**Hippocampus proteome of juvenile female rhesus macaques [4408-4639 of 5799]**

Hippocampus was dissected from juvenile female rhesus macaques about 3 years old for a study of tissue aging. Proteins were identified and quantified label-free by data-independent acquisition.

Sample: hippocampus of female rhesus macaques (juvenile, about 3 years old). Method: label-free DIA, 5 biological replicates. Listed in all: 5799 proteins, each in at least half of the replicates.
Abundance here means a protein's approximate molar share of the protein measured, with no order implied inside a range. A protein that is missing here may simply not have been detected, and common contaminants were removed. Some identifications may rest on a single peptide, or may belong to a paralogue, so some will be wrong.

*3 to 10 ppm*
A0A1D5Q043; A0A1D5Q0J0; A0A1D5Q4D0; A0A1D5Q690; A0A1D5Q6Q8; A0A1D5Q736; A0A1D5Q761; A0A1D5Q7G0; A0A1D5Q7Z2; A0A1D5Q826; A0A1D5Q911; A0A1D5QBJ8; A0A1D5QCX5; A0A1D5QFL0; A0A1D5QGY9; A0A1D5QLA4; A0A1D5QMX0.
A0A1D5QNK9; A0A1D5QPM1; A0A1D5QQJ2; A0A1D5QS34; A0A1D5QUE9; A0A1D5QUF7; A0A1D5QVQ3; A0A1D5QZJ3; A0A1D5R074; A0A1D5R1E8; A0A1D5R1J0; A0A1D5R1Z9; A0A1D5R668; A0A1D5RBI2; A0A1D5RCN9; A0A3B0ISZ0; Broad substrate specificity ATP-binding cassette transporter ABCG2 (ABCG2).
Actin-like protein 6B (ACTL6B); Apoptosis-inducing factor 3 (AIFM3); A-kinase anchoring protein 9 (AKAP9); Amphoterin-induced protein 1 (AMIGO1); Angiomotin (AMOT); Ankyrin repeat domain 13D (ANKRD13D); Anoctamin (ANO10); AP complex subunit sigma (AP4S1); Methylthioribulose-1-phosphate dehydratase (APIP); ADP ribosylation factor like GTPase 10 (ARL10); ArfGAP with SH3 domain, ankyrin repeat and PH domain 1 (ASAP1); Autophagy-related protein 16-1 (ATG16L1); Beta-1,3-glucosyltransferase (B3GLCT); Dual E2 ubiquitin-conjugating enzyme/E3 ubiquitin-protein ligase BIRC6 (BIRC6); Carbonic anhydrase-related protein 11 (CA11); Macrophage-capping protein (CAPG); Coiled-coil domain-containing protein 25 (CCDC25).
Cyclin-dependent kinase inhibitor 1B (CDKN1B); Chimaerin (CHN2); Chloride channel protein (CLCN7); Conserved oligomeric Golgi complex subunit 2 (COG2); Collagen alpha-1(XVIII) chain isoform 2 (COL18A1); COMM domain-containing protein 5 (COMMD5); Coatomer subunit gamma (COPG2); Carnitine O-palmitoyltransferase 2, mitochondrial (CPT2); Carboxypeptidase (CTSA); Cytohesin 3 (CYTH3); Death-associated protein kinase 1 (DAPK1); Probable ATP-dependent RNA helicase DDX46 (DDX46); DENN domain-containing protein 11 (DENND11); DENN domain containing 4B (DENND4B); DENN domain containing 4C (DENND4C); Diacylglycerol kinase (DGKE); ATP-dependent DNA/RNA helicase DHX36 (DHX36).
DnaJ heat shock protein family (Hsp40) member C13 (DNAJC13); Dynein light chain (DNAL4); 2-(3-amino-3-carboxypropyl)histidine synthase subunit 1 (DPH1); dipeptidyl-peptidase IV (DPP9); Dpy-19 like C-mannosyltransferase 1 (DPY19L1); Ephrin-B1 (EFNB1); Hyaluronan/mRNA-binding protein domain-containing protein (EGK_00864); Threonine--tRNA ligase, mitochondrial (EGK_01228); Serine/threonine-protein kinase MRCK alpha (EGK_01587); Tetratricopeptide repeat protein 38 (EGK_03165); Small ribosomal subunit protein uS5m (EGK_05560); DNA annealing helicase and endonuclease ZRANB3 (EGK_05722); DUF1907 domain-containing protein (EGK_06790); Interleukin-18 (EGK_06896); CTD nuclear envelope phosphatase 1 (EGK_08110); Medium-chain acyl-CoA ligase ACSF2, mitochondrial (EGK_08523); L-fucose dehydrogenase (EGK_10857).
L-fucose kinase (EGK_12985); Bardet-Biedl syndrome 7 protein homolog (EGK_16061); Coiled-coil domain-containing protein 127 (EGK_16325); Cytosolic iron-sulfur assembly component 2A (EGK_17576); FIST C-domain domain-containing protein (EGK_17699); Ankyrin-1 (EGK_18884); Eukaryotic translation initiation factor 4E type 2 (EIF4E2); ER membrane protein complex subunit 8 (EMC8); Echinoderm microtubule-associated protein-like 2 isoform 1 (EML2); Ectonucleoside triphosphate diphosphohydrolase 3 (ENTPD3); Endoplasmic reticulum lectin (ERLEC1); F6RJP2; F6S3T8; F6SXF3; F6TAX3; F6TKK7; F6U2S2.
F6UW16; F6VAJ2; F7A4L9; F7DN23; F7GN91; F7H0J5; F7H3K9; F7HET5; F7HEY9; F7HJM6; F7HLU8; F7HQ29; FYVE, RhoGEF and PH domain containing 4 (FGD4); Formin-2 (FMN2); Fibronectin (FN1); Tyrosine-protein kinase (FRK); Polypeptide N-acetylgalactosaminyltransferase (GALNT17).
2-amino-3-ketobutyrate coenzyme A ligase, mitochondrial (GCAT); Ganglioside-induced differentiation-associated protein 2 (GDAP2); Gem-associated protein 5 (GEMIN5); Golgi associated, gamma adaptin ear containing, ARF binding protein 2 (GGA2); Ganglioside GM2 activator (GM2A); GDP-mannose 4,6 dehydratase (GMDS); Glycerophosphocholine phosphodiesterase GPCPD1 (GPCPD1); G protein-coupled receptor kinase (GRK6); Glutathione S-transferase (GSTA3); H9ER19; H9Z3K0; E3 ubiquitin-protein ligase HACE1 (HACE1); HBS1-like protein (HBS1L); Coiled-coil domain containing 13 (HHATL); Protein Hikeshi (HIKESHI); 4-hydroxyphenylpyruvate dioxygenase (HPDL); I2CXM5.
IK cytokine (IK); Importin-13 (IPO13); Importin 9 (IPO9); Immunoglobulin superfamily containing leucine-rich repeat protein 2 (ISLR2); Integrin beta (ITGB4); Bifunctional peptidase and (3S)-lysyl hydroxylase JMJD7 (JMJD7); Junctophilin (JPH4); Potassium voltage-gated channel subfamily A member 4 (KCNA4); Potassium channel tetramerization domain containing 8 (KCTD8); KIF-binding protein (KIFBP); leucine--tRNA ligase (LARS2); LIM domain containing 2 (LIMD2); Serpin B6 (LOC702046); Protein misato homolog 1 (LOC717842); Uncharacterized protein (LOC723314); Leucine-rich repeat and fibronectin type-III domain-containing protein 3 (LRFN3); LDL receptor related protein associated protein 1 (LRPAP1).
F37/esophageal cancer-related gene-coding leucine-zipper (LZTS1); non-specific serine/threonine protein kinase (MAST3); Metallo-beta-lactamase domain-containing protein 1 (MBLAC1); Milk fat globule EGF and factor V/VIII domain containing (MFGE8); Major facilitator superfamily domain-containing protein 6 (MFSD6); MAGUK p55 subfamily member 3 (MPP3); Myosin phosphatase Rho-interacting protein (MPRIP); Large ribosomal subunit protein mL39 (MRPL39); Large ribosomal subunit protein uL4m (MRPL4); Small ribosomal subunit protein mS33 (MRPS33); Small ribosomal subunit protein uS9m (MRPS9); Myocardin related transcription factor A (MRTFA); Metastasis associated 1 family member 2 (MTA2); Translation initiation factor IF-3, mitochondrial (MTIF3); Myosin light chain 6B (MYL6B); N-acylethanolamine-hydrolyzing acid amidase (NAAA); E3 ubiquitin-protein ligase NEDD4 (NEDD4).
NPC intracellular cholesterol transporter 1 (NPC1); Neuropilin (NRP2); Neuronal tyrosine-phosphorylated phosphoinositide-3-kinase adaptor 2 (NYAP2); Opioid growth factor receptor like 1 (OGFRL1); Poly(A) binding protein cytoplasmic 1 like 2A (PABPC1L2A); PDZ domain-containing protein 11 (PDZD11); Proline, glutamate and leucine rich protein 1 (PELP1); Phosphoglucomutase 5 (PGM5); Phosphatidylinositol-4,5-bisphosphate 4-phosphatase (PIP4P2); Phosphatidylinositol-4-phosphate 5-kinase type 1 alpha (PIP5K1A); Probable thioesterase PNKD (PNKD); Pinin (PNN); Protein phosphatase 1 regulatory inhibitor subunit 16B (PPP1R16B); Phosphatidylinositol 3,4,5-trisphosphate-dependent Rac exchanger 1 protein (PREX1); Protein kinase C (PRKCI); cGMP-dependent protein kinase (PRKG2); U4/U6 small nuclear ribonucleoprotein Prp31 (PRPF31).
Pre-mRNA-processing factor 40 homolog A (PRPF40A); Queuine tRNA-ribosyltransferase accessory subunit 2 (QTRT2); Ras-related protein Rab-30 (RAB30); small monomeric GTPase (RAB40B); Rab GTPase-activating protein 1-like (RABGAP1L); Ran-binding protein 3 (RANBP3); Rap guanine nucleotide exchange factor-like 1 (RAPGEFL1); Reticulophagy regulator family member 3 (RETREG3); Regulator of G protein signaling 10 (RGS10); Receptor-interacting serine/threonine-protein kinase 2 (RIPK2); RING-type E3 ubiquitin transferase (RMND5A); pancreatic ribonuclease (RNASE1); Replication protein A 14 kDa subunit (RPA3); Scinderin (SCIN); SEC24 homolog D, COPII coat complex component (SEC24D); Secretion-regulating guanine nucleotide exchange factor (SERGEF); Alpha-1-antichymotrypsin (SERPINA3).
Mitochondrial glutamate carrier 2 (SLC25A18); Slit homolog 1 protein (SLIT1); SAFB-like transcription modulator (SLTM); Essential MCU regulator, mitochondrial (SMDT1); Synaptosomal-associated protein (SNAP23); U5 small nuclear ribonucleoprotein 40 kDa protein (SNRNP40); VPS10 domain-containing receptor SorCS3 (SORCS3); protein-serine/threonine phosphatase (SSH2); Signal transducer and activator of transcription (STAT2); non-specific serine/threonine protein kinase (STK38L); Stathmin (STMN3); Stonin-2 (STON2); Syntaxin-4 (STX4); Tubulin-specific chaperone cofactor E-like protein (TBCEL); Serine/threonine-protein kinase TBK1 (TBK1); Translocase of inner mitochondrial membrane 17B (TIMM17B); Transmembrane protein 120B (TMEM120B).
Tumor necrosis factor alpha-induced protein 8-like protein 1 (TNFAIP8L1); Thiopurine S-methyltransferase (TPMT); non-specific serine/threonine protein kinase (TTBK1); Ubiquitin-associated domain-containing protein 2 (UBAC2); E3 ubiquitin-protein ligase (UBR3); Ubiquitin carboxyl-terminal hydrolase (USP4); Valine--tRNA ligase, mitochondrial (VARS2); Vacuolar protein sorting-associated protein 41 homolog (VPS41); 5'-3' exoribonuclease (XRN2); Palmitoyltransferase (ZDHHC5); Small ribosomal subunit protein uS5m (ZNF514).